## Peptidyl-prolyl cis-trans isomerase (Q3UWH9) in Mus musculus

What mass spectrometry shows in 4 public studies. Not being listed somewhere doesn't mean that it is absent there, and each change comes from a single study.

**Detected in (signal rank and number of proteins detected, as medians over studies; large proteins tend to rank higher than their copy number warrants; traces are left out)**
- fibroblasts | rank 3000 of 7900 (1 study)
- thalamus | rank 3800 of 8800 (1 study)
- prefrontal cortex | rank 3300 of 6200 (1 study)

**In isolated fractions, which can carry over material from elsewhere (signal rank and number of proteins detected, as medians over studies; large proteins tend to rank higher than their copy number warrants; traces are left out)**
- forebrain excitatory neurons, nucleus | rank 630 of 2100 (1 study)